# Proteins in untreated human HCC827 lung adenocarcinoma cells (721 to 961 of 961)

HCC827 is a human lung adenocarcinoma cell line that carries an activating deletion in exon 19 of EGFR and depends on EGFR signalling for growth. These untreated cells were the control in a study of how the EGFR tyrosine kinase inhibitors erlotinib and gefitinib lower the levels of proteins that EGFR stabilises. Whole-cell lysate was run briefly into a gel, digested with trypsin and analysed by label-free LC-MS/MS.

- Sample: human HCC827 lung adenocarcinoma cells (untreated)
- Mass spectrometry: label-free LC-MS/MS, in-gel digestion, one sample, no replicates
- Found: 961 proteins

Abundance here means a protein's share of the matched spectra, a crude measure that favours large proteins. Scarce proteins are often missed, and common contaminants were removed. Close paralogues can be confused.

- Unconventional myosin-Ie (MYO1E) [Q12965]  410 ppm
- RNA-binding protein 39 (RBM39) [Q14498]  410 ppm
- Mannosyl-oligosaccharide glucosidase (MOGS) [Q13724]  410 ppm
- Protein flightless-1 homolog (FLII) [Q13045]  410 ppm
- Small ribosomal subunit protein eS25 (RPS25) [P62851]  410 ppm
- 1,4-alpha-glucan-branching enzyme (GBE1) [Q04446]  410 ppm
- Ras-related protein Rab-1A (RAB1A) [P62820]  410 ppm
- Paxillin (PXN) [P49023]  410 ppm
- NADP-dependent malic enzyme (ME1) [P48163]  410 ppm
- Proteasome subunit alpha type-6 (PSMA6) [P60900]  410 ppm
- Elongation factor Ts, mitochondrial (TSFM) [P43897]  410 ppm
- Ran-specific GTPase-activating protein (RANBP1) [P43487]  410 ppm
- Large ribosomal subunit protein uL13 (RPL13A) [P40429]  410 ppm
- RNA-binding motif protein, X chromosome (RBMX) [P38159]  410 ppm
- 26S proteasome non-ATPase regulatory subunit 8 (PSMD8) [P48556]  410 ppm
- Large ribosomal subunit protein uL15 (RPL27A) [P46776]  410 ppm
- Protein ERGIC-53 (LMAN1) [P49257]  410 ppm
- Rab GDP dissociation inhibitor beta (GDI2) [P50395]  410 ppm
- Palmitoyl-protein thioesterase 1 (PPT1) [P50897]  410 ppm
- Ras-related protein Rab-5C (RAB5C) [P51148]  410 ppm
- Ubiquitin carboxyl-terminal hydrolase 14 (USP14) [P54578]  410 ppm
- Adenosine kinase (ADK) [P55263]  410 ppm
- Eukaryotic translation initiation factor 6 (EIF6) [P56537]  410 ppm
- T-complex protein 1 subunit zeta-2 (CCT6B) [Q92526]  310 ppm
- Lipoma-preferred partner (LPP) [Q93052]  310 ppm
- Cell division cycle 5-like protein (CDC5L) [Q99459]  310 ppm
- Peptidyl-prolyl cis-trans isomerase FKBP10 (FKBP10) [Q96AY3]  310 ppm
- Negative elongation factor B (NELFB) [Q8WX92]  310 ppm
- DDRGK domain-containing protein 1 (DDRGK1) [Q96HY6]  310 ppm
- Protein PRRC1 (PRRC1) [Q96M27]  310 ppm
- Calponin-2 (CNN2) [Q99439]  310 ppm
- Myeloid-derived growth factor (MYDGF) [Q969H8]  310 ppm
- Thioredoxin domain-containing protein 17 (TXNDC17) [Q9BRA2]  310 ppm
- DnaJ homolog subfamily C member 7 (DNAJC7) [Q99615]  310 ppm
- Monoglyceride lipase (MGLL) [Q99685]  310 ppm
- Aconitate hydratase, mitochondrial (ACO2) [Q99798]  310 ppm
- Actin-related protein 2/3 complex subunit 5-like protein (ARPC5L) [Q9BPX5]  310 ppm
- Acidic leucine-rich nuclear phosphoprotein 32 family member E (ANP32E) [Q9BTT0]  310 ppm
- Programmed cell death protein 10 (PDCD10) [Q9BUL8]  310 ppm
- Vesicle-associated membrane protein 8 (VAMP8) [Q9BV40]  310 ppm
- Neurolysin, mitochondrial (NLN) [Q9BYT8]  310 ppm
- Oxysterol-binding protein-related protein 8 (OSBPL8) [Q9BZF1]  310 ppm
- Nucleolar protein 6 (NOL6) [Q9H6R4]  310 ppm
- Reticulon-4 (RTN4) [Q9NQC3]  310 ppm
- PEST proteolytic signal-containing nuclear protein (PCNP) [Q8WW12]  310 ppm
- Methylcrotonoyl-CoA carboxylase beta chain, mitochondrial (MCCC2) [Q9HCC0]  310 ppm
- U4/U6 small nuclear ribonucleoprotein Prp31 (PRPF31) [Q8WWY3]  310 ppm
- NADH dehydrogenase [ubiquinone] 1 alpha subcomplex subunit 5 (NDUFA5) [Q16718]  310 ppm
- Sec1 family domain-containing protein 1 (SCFD1) [Q8WVM8]  310 ppm
- ELAV-like protein 1 (ELAVL1) [Q15717]  310 ppm
- Dynactin subunit 2 (DCTN2) [Q13561]  310 ppm
- Mitochondrial import receptor subunit TOM22 homolog (TOMM22) [Q9NS69]  310 ppm
- Trophoblast glycoprotein (TPBG) [Q13641]  310 ppm
- Polypeptide N-acetylgalactosaminyltransferase 3 (GALNT3) [Q14435]  310 ppm
- Heat shock protein HSP 90-alpha A2 (HSP90AA2P) [Q14568]  310 ppm
- Nuclear mitotic apparatus protein 1 (NUMA1) [Q14980]  310 ppm
- Reticulocalbin-1 (RCN1) [Q15293]  310 ppm
- Protein phosphatase 1 regulatory subunit 7 (PPP1R7) [Q15435]  310 ppm
- Protein transport protein Sec23B (SEC23B) [Q15437]  310 ppm
- Transforming growth factor-beta-induced protein ig-h3 (TGFBI) [Q15582]  310 ppm
- Pachytene checkpoint protein 2 homolog (TRIP13) [Q15645]  310 ppm
- NADH dehydrogenase [ubiquinone] 1 alpha subcomplex subunit 9, mitochondrial (NDUFA9) [Q16795]  310 ppm
- ATP-binding cassette sub-family F member 1 (ABCF1) [Q8NE71]  310 ppm
- Pre-rRNA-processing protein TSR1 homolog (TSR1) [Q2NL82]  310 ppm
- Torsin-1A-interacting protein 1 (TOR1AIP1) [Q5JTV8]  310 ppm
- Parafibromin (CDC73) [Q6P1J9]  310 ppm
- Oxaloacetate tautomerase FAHD1, mitochondrial (FAHD1) [Q6P587]  310 ppm
- Hydroxysteroid dehydrogenase-like protein 2 (HSDL2) [Q6YN16]  310 ppm
- Eukaryotic translation initiation factor 3 subunit M (EIF3M) [Q7L2H7]  310 ppm
- Mitochondrial antiviral-signaling protein (MAVS) [Q7Z434]  310 ppm
- Protein PAT1 homolog 1 (PATL1) [Q86TB9]  310 ppm
- Ribonucleoprotein PTB-binding 1 (RAVER1) [Q8IY67]  310 ppm
- Leucine-rich repeat-containing protein 47 (LRRC47) [Q8N1G4]  310 ppm
- Cohesin subunit SA-2 (STAG2) [Q8N3U4]  310 ppm
- Heme-binding protein 1 (HEBP1) [Q9NRV9]  310 ppm
- 28 kDa heat- and acid-stable phosphoprotein (PDAP1) [Q13442]  310 ppm
- EH domain-containing protein 2 (EHD2) [Q9NZN4]  310 ppm
- Nicotinamide N-methyltransferase (NNMT) [P40261]  310 ppm
- 28S rRNA (cytosine(4447)-C(5))-methyltransferase (NOP2) [P46087]  310 ppm
- Translocon-associated protein subunit delta (SSR4) [P51571]  310 ppm
- Succinate--CoA ligase [ADP/GDP-forming] subunit alpha, mitochondrial (SUCLG1) [P53597]  310 ppm
- Guanine nucleotide-binding protein G(i) subunit alpha-1 (GNAI1) [P63096]  310 ppm
- Guanine nucleotide-binding protein subunit alpha-12 (GNA12) [Q03113]  310 ppm
- Serine/arginine-rich splicing factor 1 (SRSF1) [Q07955]  310 ppm
- Transmembrane emp24 domain-containing protein 2 (TMED2) [Q15363]  310 ppm
- Splicing factor 3B subunit 4 (SF3B4) [Q15427]  310 ppm
- Dihydropyrimidinase-related protein 2 (DPYSL2) [Q16555]  310 ppm
- Putative heat shock protein HSP 90-alpha A5 (HSP90AA5P) [Q58FG0]  310 ppm
- Ganglioside-induced differentiation-associated protein 1 (GDAP1) [Q8TB36]  310 ppm
- Serine/threonine-protein phosphatase 4 regulatory subunit 1 (PPP4R1) [Q8TF05]  310 ppm
- CCR4-NOT transcription complex subunit 9 (CNOT9) [Q92600]  310 ppm
- Protein FAM162A (FAM162A) [Q96A26]  310 ppm
- Ribosomal protein uL16-like (RPL10L) [Q96L21]  310 ppm
- Coronin-1B (CORO1B) [Q9BR76]  310 ppm
- Nuclear pore complex protein Nup85 (NUP85) [Q9BW27]  310 ppm
- Adenosine 5'-monophosphoramidase HINT2 (HINT2) [Q9BX68]  310 ppm
- Ras-related protein Rab-18 (RAB18) [Q9NP72]  310 ppm
- Aspartyl aminopeptidase (DNPEP) [Q9ULA0]  310 ppm
- Mitochondrial fission 1 protein (FIS1) [Q9Y3D6]  310 ppm
- COP9 signalosome complex subunit 4 (COPS4) [Q9BT78]  310 ppm
- Serine/arginine-rich splicing factor 9 (SRSF9) [Q13242]  310 ppm
- Lysosomal Pro-X carboxypeptidase (PRCP) [P42785]  310 ppm
- Elongation factor 1-beta (EEF1B2) [P24534]  310 ppm
- Rabankyrin-5 (ANKFY1) [Q9P2R3]  310 ppm
- Transcription factor BTF3 (BTF3) [P20290]  310 ppm
- Eukaryotic translation initiation factor 3 subunit K (EIF3K) [Q9UBQ5]  310 ppm
- Glyoxylate reductase/hydroxypyruvate reductase (GRHPR) [Q9UBQ7]  310 ppm
- Translocation protein SEC63 homolog (SEC63) [Q9UGP8]  310 ppm
- Signal recognition particle subunit SRP68 (SRP68) [Q9UHB9]  310 ppm
- Prenylcysteine oxidase 1 (PCYOX1) [Q9UHG3]  310 ppm
- Prefoldin subunit 2 (PFDN2) [Q9UHV9]  310 ppm
- Nuclear receptor-binding protein (NRBP1) [Q9UHY1]  310 ppm
- Coronin-1C (CORO1C) [Q9ULV4]  310 ppm
- Ubiquilin-1 (UBQLN1) [Q9UMX0]  310 ppm
- Developmentally-regulated GTP-binding protein 1 (DRG1) [Q9Y295]  310 ppm
- Protein canopy homolog 2 (CNPY2) [Q9Y2B0]  310 ppm
- Small ribosomal subunit protein bS1m (MRPS28) [Q9Y2Q9]  310 ppm
- Calcium-binding protein 39 (CAB39) [Q9Y376]  310 ppm
- Putative RNA-binding protein Luc7-like 2 (LUC7L2) [Q9Y383]  310 ppm
- Large ribosomal subunit protein eL36 (RPL36) [Q9Y3U8]  310 ppm
- Plakophilin-3 (PKP3) [Q9Y446]  310 ppm
- Telomere length regulation protein TEL2 homolog (TELO2) [Q9Y4R8]  310 ppm
- E9PAU2  310 ppm
- Protein phosphatase 1 regulatory subunit 12A (PPP1R12A) [O14974]  310 ppm
- Protein transport protein Sec16A (SEC16A) [O15027]  310 ppm
- Metaxin-2 (MTX2) [O75431]  310 ppm
- SNARE-associated protein Snapin (SNAPIN) [O95295]  310 ppm
- ADP/ATP translocase 2 (SLC25A5) [P05141]  310 ppm
- Ubiquitin-conjugating enzyme E2 variant 1 (UBE2V1) [Q13404]  310 ppm
- ATP synthase F(0) complex subunit g, mitochondrial (ATP5MG) [O75964]  310 ppm
- Chromobox protein homolog 3 (CBX3) [Q13185]  310 ppm
- Cytochrome c oxidase subunit 4 isoform 1, mitochondrial (COX4I1) [P13073]  310 ppm
- U1 small nuclear ribonucleoprotein 70 kDa (SNRNP70) [P08621]  310 ppm
- Gamma-enolase (ENO2) [P09104]  310 ppm
- Cytochrome c oxidase subunit 6C (COX6C) [P09669]  310 ppm
- Lysosomal alpha-glucosidase (GAA) [P10253]  310 ppm
- Lysosomal protective protein (CTSA) [P10619]  310 ppm
- cAMP-dependent protein kinase type I-alpha regulatory subunit (PRKAR1A) [P10644]  310 ppm
- Lipoamide acyltransferase component of branched-chain alpha-keto acid dehydrogenase complex, mitochondrial (DBT) [P11182]  310 ppm
- Lysosome-associated membrane glycoprotein 1 (LAMP1) [P11279]  310 ppm
- Histidine--tRNA ligase, cytoplasmic (HARS1) [P12081]  310 ppm
- Nucleoprotein TPR (TPR) [P12270]  310 ppm
- Xaa-Pro dipeptidase (PEPD) [P12955]  310 ppm
- Farnesyl pyrophosphate synthase (FDPS) [P14324]  310 ppm
- Integrin alpha-V (ITGAV) [P06756]  310 ppm
- Ribosyldihydronicotinamide dehydrogenase [quinone] (NQO2) [P16083]  310 ppm
- Interferon-induced, double-stranded RNA-activated protein kinase (EIF2AK2) [P19525]  310 ppm
- Ras-related protein Rab-5A (RAB5A) [P20339]  310 ppm
- Cation-dependent mannose-6-phosphate receptor (M6PR) [P20645]  310 ppm
- V-type proton ATPase subunit C 1 (ATP6V1C1) [P21283]  310 ppm
- Transcription elongation factor A protein 1 (TCEA1) [P23193]  310 ppm
- Tubulin gamma-1 chain (TUBG1) [P23258]  310 ppm
- Eukaryotic translation initiation factor 4B (EIF4B) [P23588]  310 ppm
- Small ribosomal subunit protein eS12 (RPS12) [P25398]  310 ppm
- Integrin alpha-3 (ITGA3) [P26006]  310 ppm
- High mobility group protein B2 (HMGB2) [P26583]  310 ppm
- Laminin subunit beta-1 (LAMB1) [P07942]  310 ppm
- Protein S100-A6 (S100A6) [P06703]  310 ppm
- Proteasome subunit beta type-8 (PSMB8) [P28062]  310 ppm
- Eukaryotic translation initiation factor 3 subunit G (EIF3G) [O75821]  310 ppm
- Insulin-like growth factor 2 mRNA-binding protein 3 (IGF2BP3) [O00425]  310 ppm
- Heterogeneous nuclear ribonucleoprotein D-like (HNRNPDL) [O14979]  310 ppm
- Eukaryotic translation initiation factor 3 subunit H (EIF3H) [O15372]  310 ppm
- Thioredoxin-like protein 1 (TXNL1) [O43396]  310 ppm
- Mitochondrial import inner membrane translocase subunit TIM44 (TIMM44) [O43615]  310 ppm
- Mitotic checkpoint protein BUB3 (BUB3) [O43684]  310 ppm
- AP-1 complex subunit gamma-1 (AP1G1) [O43747]  310 ppm
- Protein O-GlcNAcase (OGA) [O60502]  310 ppm
- Vesicle-trafficking protein SEC22b (SEC22B) [O75396]  310 ppm
- PC4 and SFRS1-interacting protein (PSIP1) [O75475]  310 ppm
- Erlin-1 (ERLIN1) [O75477]  310 ppm
- Glutaredoxin-3 (GLRX3) [O76003]  310 ppm
- Uroporphyrinogen decarboxylase (UROD) [P06132]  310 ppm
- N(G),N(G)-dimethylarginine dimethylaminohydrolase 1 (DDAH1) [O94760]  310 ppm
- E3 UFM1-protein ligase 1 (UFL1) [O94874]  310 ppm
- Phosphoacetylglucosamine mutase (PGM3) [O95394]  310 ppm
- Serine/threonine-protein kinase OSR1 (OXSR1) [O95747]  310 ppm
- Heat shock 70 kDa protein 4L (HSPA4L) [O95757]  310 ppm
- AP-2 complex subunit alpha-1 (AP2A1) [O95782]  310 ppm
- 3'(2'),5'-bisphosphate nucleotidase 1 (BPNT1) [O95861]  310 ppm
- Thioredoxin domain-containing protein 12 (TXNDC12) [O95881]  310 ppm
- NADH dehydrogenase [ubiquinone] 1 beta subcomplex subunit 10 (NDUFB10) [O96000]  310 ppm
- Guanine nucleotide-binding protein G(i) subunit alpha-2 (GNAI2) [P04899]  310 ppm
- Ubiquitin-like protein ISG15 (ISG15) [P05161]  310 ppm
- Peptidyl-prolyl cis-trans isomerase FKBP2 (FKBP2) [P26885]  310 ppm
- Protein PML (PML) [P29590]  310 ppm
- Serine/threonine-protein kinase PAK 1 (PAK1) [Q13153]  310 ppm
- Platelet-activating factor acetylhydrolase IB subunit alpha2 (PAFAH1B2) [P68402]  310 ppm
- Transforming protein RhoA (RHOA) [P61586]  310 ppm
- Coatomer subunit zeta-1 (COPZ1) [P61923]  310 ppm
- Serine/threonine-protein phosphatase PP1-alpha catalytic subunit (PPP1CA) [P62136]  310 ppm
- Small ribosomal subunit protein uS17 (RPS11) [P62280]  310 ppm
- Small ribosomal subunit protein eS28 (RPS28) [P62857]  310 ppm
- Large ribosomal subunit protein uL5 (RPL11) [P62913]  310 ppm
- Ras-related C3 botulinum toxin substrate 1 (RAC1) [P63000]  310 ppm
- Serine/threonine-protein phosphatase 2A 55 kDa regulatory subunit B alpha isoform (PPP2R2A) [P63151]  310 ppm
- S-phase kinase-associated protein 1 (SKP1) [P63208]  310 ppm
- SUMO-conjugating enzyme UBC9 (UBE2I) [P63279]  310 ppm
- Casein kinase II subunit alpha (CSNK2A1) [P68400]  310 ppm
- Glutathione S-transferase omega-1 (GSTO1) [P78417]  310 ppm
- Ras-related protein Rab-14 (RAB14) [P61106]  310 ppm
- SAP domain-containing ribonucleoprotein (SARNP) [P82979]  310 ppm
- Large ribosomal subunit protein eL24 (RPL24) [P83731]  310 ppm
- Peptidyl-prolyl cis-trans isomerase FKBP3 (FKBP3) [Q00688]  310 ppm
- Receptor expression-enhancing protein 5 (REEP5) [Q00765]  310 ppm
- Histone H1.1 (H1-1) [Q02539]  310 ppm
- Procollagen-lysine,2-oxoglutarate 5-dioxygenase 1 (PLOD1) [Q02809]  310 ppm
- Tumor necrosis factor alpha-induced protein 2 (TNFAIP2) [Q03169]  310 ppm
- Complement component 1 Q subcomponent-binding protein, mitochondrial (C1QBP) [Q07021]  310 ppm
- Histone-binding protein RBBP4 (RBBP4) [Q09028]  310 ppm
- Vesicular integral-membrane protein VIP36 (LMAN2) [Q12907]  310 ppm
- Bifunctional coenzyme A synthase (COASY) [Q13057]  310 ppm
- Alpha-centractin (ACTR1A) [P61163]  310 ppm
- Signal recognition particle subunit SRP54 (SRP54) [P61011]  310 ppm
- Guanine nucleotide-binding protein subunit alpha-11 (GNA11) [P29992]  310 ppm
- Glutamate--cysteine ligase regulatory subunit (GCLM) [P48507]  310 ppm
- Large ribosomal subunit protein uL11 (RPL12) [P30050]  310 ppm
- 3-hydroxyisobutyrate dehydrogenase, mitochondrial (HIBADH) [P31937]  310 ppm
- Cleavage stimulation factor subunit 2 (CSTF2) [P33240]  310 ppm
- Serpin B6 (SERPINB6) [P35237]  310 ppm
- Glycogen debranching enzyme (AGL) [P35573]  310 ppm
- Cyclin-dependent kinase inhibitor 2A (CDKN2A) [P42771]  310 ppm
- Translocon-associated protein subunit alpha (SSR1) [P43307]  310 ppm
- Adapter molecule crk (CRK) [P46108]  310 ppm
- Large ribosomal subunit protein eL28 (RPL28) [P46779]  310 ppm
- F-actin-capping protein subunit beta (CAPZB) [P47756]  310 ppm
- Eukaryotic translation initiation factor 1A, X-chromosomal (EIF1AX) [P47813]  310 ppm
- Transmembrane emp24 domain-containing protein 10 (TMED10) [P49755]  310 ppm
- Destrin (DSTN) [P60981]  310 ppm
- RNA-binding protein 25 (RBM25) [P49756]  310 ppm
- Adenosine 5'-monophosphoramidase HINT1 (HINT1) [P49773]  310 ppm
- Vasodilator-stimulated phosphoprotein (VASP) [P50552]  310 ppm
- Annexin A11 (ANXA11) [P50995]  310 ppm
- Rho GDP-dissociation inhibitor 1 (ARHGDIA) [P52565]  310 ppm
- Rho GDP-dissociation inhibitor 2 (ARHGDIB) [P52566]  310 ppm
- Heterogeneous nuclear ribonucleoprotein F (HNRNPF) [P52597]  310 ppm
- Tricarboxylate transport protein, mitochondrial (SLC25A1) [P53007]  310 ppm
- Mesencephalic astrocyte-derived neurotrophic factor (MANF) [P55145]  310 ppm
- Nuclear pore complex protein Nup107 (NUP107) [P57740]  310 ppm
- Small ribosomal subunit protein uS10 (RPS20) [P60866]  310 ppm
- Transmembrane emp24 domain-containing protein 5 (TMED5) [Q9Y3A6]  310 ppm